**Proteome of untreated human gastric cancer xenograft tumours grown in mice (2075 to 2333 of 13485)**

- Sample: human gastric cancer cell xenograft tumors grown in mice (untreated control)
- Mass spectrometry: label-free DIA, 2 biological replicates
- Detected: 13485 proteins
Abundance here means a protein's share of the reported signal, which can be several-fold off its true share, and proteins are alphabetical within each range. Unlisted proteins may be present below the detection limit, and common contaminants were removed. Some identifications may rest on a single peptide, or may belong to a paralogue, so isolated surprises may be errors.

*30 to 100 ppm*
AAR2 (Protein AAR2 homolog); ABHD10 (Palmitoyl-protein thioesterase ABHD10, mitochondrial); ABR (Active breakpoint cluster region-related protein); ACAA1 (3-ketoacyl-CoA thiolase, peroxisomal); ADD3 (Gamma-adducin); Adgre1 (Adhesion G protein-coupled receptor E1) from Mus musculus; ADNP (Activity-dependent neuroprotector homeobox protein); ADPRS (ADP-ribosylhydrolase ARH3); Adsl (Adenylosuccinate lyase) from Mus musculus; ADSL (Adenylosuccinate lyase); ADSS2 (Adenylosuccinate synthetase isozyme 2); Aif1 (Allograft inflammatory factor 1) from Mus musculus; AIMP2 (Aminoacyl tRNA synthase complex-interacting multifunctional protein 2); AKR1A1 (Aldo-keto reductase family 1 member A1); Aldh2 (Aldehyde dehydrogenase, mitochondrial) from Mus musculus; ALG2 (Alpha-1,3/1,6-mannosyltransferase ALG2).
ANK1 (Ankyrin-1); ANK3 (Ankyrin-3); ANKFY1 (Rabankyrin-5); ANTXR2 (Anthrax toxin receptor 2); APIP (Methylthioribulose-1-phosphate dehydratase); ARHGAP10 (Rho GTPase-activating protein 10); ARHGAP12 (Rho GTPase-activating protein 12); ARHGEF2 (Rho guanine nucleotide exchange factor 2); ARHGEF40 (Rho guanine nucleotide exchange factor 40); ARPC5 (Actin-related protein 2/3 complex subunit 5); ATG2B (Autophagy-related protein 2 homolog B); ATM (Serine-protein kinase ATM); Atp2a1 (Sarcoplasmic/endoplasmic reticulum calcium ATPase 1) from Mus musculus; Atp5f1d (ATP synthase F(1) complex subunit delta, mitochondrial) from Mus musculus; Atp5mf (ATP synthase F(0) complex subunit f, mitochondrial) from Mus musculus; ATXN2L (Ataxin-2-like protein).
BCAP29 (B-cell receptor-associated protein 29); BCCIP (BRCA2 and CDKN1A-interacting protein); BIN1 (Myc box-dependent-interacting protein 1); BMS1 (Ribosome biogenesis protein BMS1 homolog); C11orf68 (UPF0696 protein C11orf68); C4b (Complement C4-B) from Mus musculus; Cacybp (Calcyclin-binding protein) from Mus musculus; Calu (Calumenin) from Mus musculus; CASP3 (Caspase-3); Cbx5 (Chromobox protein homolog 5) from Mus musculus; CD46 (Membrane cofactor protein); CD9 (CD9 antigen); CDCP1 (CUB domain-containing protein 1); Cdh5 (Cadherin-5) from Mus musculus; CDK11A (Cyclin-dependent kinase 11A); CELF1 (CUGBP Elav-like family member 1).
CERS2 (Ceramide synthase 2); CHERP (Calcium homeostasis endoplasmic reticulum protein); CHMP1A (Charged multivesicular body protein 1a); CLASP1 (CLIP-associating protein 1); CLASP2 (CLIP-associating protein 2); CLGN (Calmegin); CLTCL1 (Clathrin heavy chain 2); COA4 (Cytochrome c oxidase assembly factor 4 homolog, mitochondrial); COG2 (Conserved oligomeric Golgi complex subunit 2); COG6 (Conserved oligomeric Golgi complex subunit 6); COMMD3 (COMM domain-containing protein 3); Cops7b (COP9 signalosome complex subunit 7b) from Mus musculus; CPSF6 (Cleavage and polyadenylation specificity factor subunit 6); CRABP2 (Cellular retinoic acid-binding protein 2); CRK (Adapter molecule crk); CRLF3 (Cytokine receptor-like factor 3).
Cs (Citrate synthase, mitochondrial) from Mus musculus; CSNK2A2 (Casein kinase II subunit alpha'); CSTF2 (Cleavage stimulation factor subunit 2); CTNND1 (Catenin delta-1); Cyb5r3 (NADH-cytochrome b5 reductase 3) from Mus musculus; DAGLB (Diacylglycerol lipase-beta); DAPK2 (Death-associated protein kinase 2); DDAH1 (N(G),N(G)-dimethylarginine dimethylaminohydrolase 1); DDX47 (Probable ATP-dependent RNA helicase DDX47); DHFR (Dihydrofolate reductase); DHX36 (ATP-dependent DNA/RNA helicase DHX36); DIAPH1 (Protein diaphanous homolog 1); DIAPH2 (Protein diaphanous homolog 2); DIS3 (Exosome complex exonuclease RRP44); DNAJB4 (DnaJ homolog subfamily B member 4); DNAJC13 (DnaJ homolog subfamily C member 13).
DNTTIP2 (Deoxynucleotidyltransferase terminal-interacting protein 2); DUSP3 (Dual specificity protein phosphatase 3); DUT (Deoxyuridine 5'-triphosphate nucleotidohydrolase, mitochondrial); ECH1 (Delta(3,5)-Delta(2,4)-dienoyl-CoA isomerase, mitochondrial); Eef1d (Elongation factor 1-delta) from Mus musculus; Eef1g (Elongation factor 1-gamma) from Mus musculus; EIF2S3/EIF2S3B (Eukaryotic translation initiation factor 2 subunit 3); EIF4E2 (Eukaryotic translation initiation factor 4E type 2); EMC8 (ER membrane protein complex subunit 8); EML1 (Echinoderm microtubule-associated protein-like 1); EXTL2 (Exostosin-like 2); FAM98B (Protein FAM98B); FBXL20 (F-box/LRR-repeat protein 20); Fermt3 (Fermitin family homolog 3) from Mus musculus; Flna (Filamin-A) from Mus musculus; FTSJ3 (pre-rRNA 2'-O-ribose RNA methyltransferase FTSJ3).
GHITM (Growth hormone-inducible transmembrane protein); GLRX (Glutaredoxin-1); Glud1 (Glutamate dehydrogenase 1, mitochondrial) from Mus musculus; GNA11 (Guanine nucleotide-binding protein subunit alpha-11); GNAS (Guanine nucleotide-binding protein G(s) subunit alpha isoforms short); GNL2 (Nucleolar GTP-binding protein 2); GOLGA3 (Golgin subfamily A member 3); GORASP2 (Golgi reassembly-stacking protein 2); GPD2 (Glycerol-3-phosphate dehydrogenase, mitochondrial); GPX8 (Probable glutathione peroxidase 8); Gsr (Glutathione reductase, mitochondrial) from Mus musculus; GSR (Glutathione reductase, mitochondrial); GTF2H4 (General transcription factor IIH subunit 4); HAT1 (Histone acetyltransferase type B catalytic subunit); Hdgf (Hepatoma-derived growth factor) from Mus musculus; HEXB (Beta-hexosaminidase subunit beta).
HMGA2 (High mobility group protein HMGI-C); HS1BP3 (HCLS1-binding protein 3); HSD17B11 (Estradiol 17-beta-dehydrogenase 11); IARS2 (Isoleucine--tRNA ligase, mitochondrial); IDH1 (Isocitrate dehydrogenase [NADP] cytoplasmic); Ifi204 (Interferon-activable protein 204) from Mus musculus; Ifi44l (Interferon-induced protein 44-like) from Mus musculus; IFT25 (Intraflagellar transport protein 25 homolog); IK (Protein Red); Ilk (Scaffold protein ILK) from Mus musculus; IMUP (Immortalization up-regulated protein); IPO9 (Importin-9); Iqgap1 (Ras GTPase-activating-like protein IQGAP1) from Mus musculus; ISG15 (Ubiquitin-like protein ISG15); ISG20 (Interferon-stimulated gene 20 kDa protein); IST1 (IST1 homolog).
ITGAV (Integrin alpha-V); IWS1 (Protein IWS1 homolog); KCTD12 (BTB/POZ domain-containing protein KCTD12); KPNA1 (Importin subunit alpha-5); LIMS1 (LIM and senescent cell antigen-like-containing domain protein 1); LPP (Lipoma-preferred partner); LYPLAL1 (Lysophospholipase-like protein 1); M6PR (Cation-dependent mannose-6-phosphate receptor); MAGED2 (Melanoma-associated antigen D2); Marcksl1 (MARCKS-related protein) from Mus musculus; MBNL1 (Muscleblind-like protein 1); MCFD2 (Multiple coagulation factor deficiency protein 2); Mrc1 (Macrophage mannose receptor 1) from Mus musculus; MRPL10 (Large ribosomal subunit protein uL10m); MT-ATP6 (ATP synthase F(0) complex subunit a); MTCL2 (Microtubule cross-linking factor 2).
MTRR (Methionine synthase reductase); MYO1B (Unconventional myosin-Ib); NAPA (Alpha-soluble NSF attachment protein); NCBP1 (Nuclear cap-binding protein subunit 1); NCEH1 (Neutral cholesterol ester hydrolase 1); NDUFA6 (NADH dehydrogenase [ubiquinone] 1 alpha subcomplex subunit 6); NDUFS2 (NADH dehydrogenase [ubiquinone] iron-sulfur protein 2, mitochondrial); NEB (Nebulin); Ngp (Neutrophilic granule protein) from Mus musculus; NHERF2 (Na(+)/H(+) exchange regulatory cofactor NHE-RF2); NKX2-1 (Homeobox protein Nkx-2.1); NRDC (Nardilysin); NSUN4 (5-cytosine rRNA methyltransferase NSUN4); NT5C2 (Cytosolic purine 5'-nucleotidase); Nt5c3a (Cytosolic 5'-nucleotidase 3A) from Mus musculus; NT5DC1 (5'-nucleotidase domain-containing protein 1).
Nucb1 (Nucleobindin-1) from Mus musculus; NUCB2 (Nucleobindin-2); NUDCD1 (NudC domain-containing protein 1); NUP107 (Nuclear pore complex protein Nup107); NUP160 (Nuclear pore complex protein Nup160); NUP54 (Nucleoporin p54); OAS2 (2'-5'-oligoadenylate synthase 2); OGFR (Opioid growth factor receptor); OPA1 (Dynamin-like GTPase OPA1, mitochondrial); OSBPL10 (Oxysterol-binding protein-related protein 10); OSBPL9 (Oxysterol-binding protein-related protein 9); PAPSS2 (Bifunctional 3'-phosphoadenosine 5'-phosphosulfate synthase 2); PBRM1 (Protein polybromo-1); PC (Pyruvate carboxylase, mitochondrial); Pcyox1 (Prenylcysteine oxidase 1) from Mus musculus; PCYT2 (Ethanolamine-phosphate cytidylyltransferase).
PDCD11 (Protein RRP5 homolog); Pebp1 (Phosphatidylethanolamine-binding protein 1) from Mus musculus; PFAS (Phosphoribosylformylglycinamidine synthase); PGM2 (Phosphopentomutase); PLSCR1 (Phospholipid scramblase 1); PML (Protein PML); Pon3 (Serum paraoxonase/lactonase 3) from Mus musculus; PPCS (Phosphopantothenate--cysteine ligase); Ppic (Peptidyl-prolyl cis-trans isomerase C) from Mus musculus; PPIL4 (Peptidyl-prolyl cis-trans isomerase-like 4); PPP1R14B (Protein phosphatase 1 regulatory subunit 14B); PPP2R1B (Serine/threonine-protein phosphatase 2A 65 kDa regulatory subunit A beta isoform); Prdx6 (Peroxiredoxin-6) from Mus musculus; PRKAR2A (cAMP-dependent protein kinase type II-alpha regulatory subunit); PROCR (Endothelial protein C receptor); PRPF31 (U4/U6 small nuclear ribonucleoprotein Prp31).
Qsox1 (Sulfhydryl oxidase 1) from Mus musculus; RAB34 (Ras-related protein Rab-34); Rab8b (Ras-related protein Rab-8B) from Mus musculus; RAD23A (UV excision repair protein RAD23 homolog A); RAD50 (DNA repair protein RAD50); RBMXL1 (RNA binding motif protein, X-linked-like-1); RELCH (RAB11-binding protein RELCH); RFC2 (Replication factor C subunit 2); RFC4 (Replication factor C subunit 4); RFC5 (Replication factor C subunit 5); RMDN1 (Regulator of microtubule dynamics protein 1); RNF10 (E3 ubiquitin-protein ligase RNF10); RPL7L1 (Ribosomal protein uL30-like); Rps6ka1 (Ribosomal protein S6 kinase alpha-1) from Mus musculus; S100a10 (Protein S100-A10) from Mus musculus; Samhd1 (Deoxynucleoside triphosphate triphosphohydrolase SAMHD1) from Mus musculus.
SCRN1 (Secernin-1); SEC13 (Protein SEC13 homolog); SELENOH (Selenoprotein H); SEPHS1 (Selenide, water dikinase 1); SEPTIN8 (Septin-8); SHPK (Sedoheptulokinase); SHTN1 (Shootin-1); SIN3A (Paired amphipathic helix protein Sin3a); SLC27A4 (Long-chain fatty acid transport protein 4); SLC38A2 (Sodium-coupled neutral amino acid symporter 2); SLMAP (Sarcolemmal membrane-associated protein); SNRNP40 (U5 small nuclear ribonucleoprotein 40 kDa protein); SNRPB2 (U2 small nuclear ribonucleoprotein B''); Snx1 (Sorting nexin-1) from Mus musculus; SPART (Spartin); SRP19 (Signal recognition particle 19 kDa protein).
SRPRA (Signal recognition particle receptor subunit alpha); ST3GAL1 (CMP-N-acetylneuraminate-beta-galactosamide-alpha-2,3-sialyltransferase 1); Stat1 (Signal transducer and activator of transcription 1) from Mus musculus; STK24 (Serine/threonine-protein kinase 24); STK26 (Serine/threonine-protein kinase 26); Stxbp2 (Syntaxin-binding protein 2) from Mus musculus; SYNE2 (Nesprin-2); SYNJ2BP (Synaptojanin-2-binding protein); TBCB (Tubulin-folding cofactor B); TJP2 (Tight junction protein 2); TMBIM6 (Bax inhibitor 1); TMEM11 (Transmembrane protein 11, mitochondrial); TNFAIP3 (Tumor necrosis factor alpha-induced protein 3); TRIM44 (Tripartite motif-containing protein 44); TRRAP (Transformation/transcription domain-associated protein); TRUB1 (Pseudouridylate synthase TRUB1).
TTF2 (Transcription termination factor 2); TTI1 (TELO2-interacting protein 1 homolog); TUBG1 (Tubulin gamma-1 chain); TXLNA (Alpha-taxilin); UBLCP1 (Ubiquitin-like domain-containing CTD phosphatase 1); UHRF1 (E3 ubiquitin-protein ligase UHRF1); Vat1 (Synaptic vesicle membrane protein VAT-1 homolog) from Mus musculus; Vps26b (Vacuolar protein sorting-associated protein 26B) from Mus musculus; VRK1 (Serine/threonine-protein kinase VRK1); Vwa5a (von Willebrand factor A domain-containing protein 5A) from Mus musculus; Wbp2 (WW domain-binding protein 2) from Mus musculus; WDR43 (WD repeat-containing protein 43); WDR44 (WD repeat-containing protein 44); XRCC4 (DNA repair protein XRCC4); YES1 (Tyrosine-protein kinase Yes); YKT6 (Synaptobrevin homolog YKT6).
ZC3H4 (Zinc finger CCCH domain-containing protein 4); ZMPSTE24 (CAAX prenyl protease 1 homolog); ZMYM3 (Zinc finger MYM-type protein 3).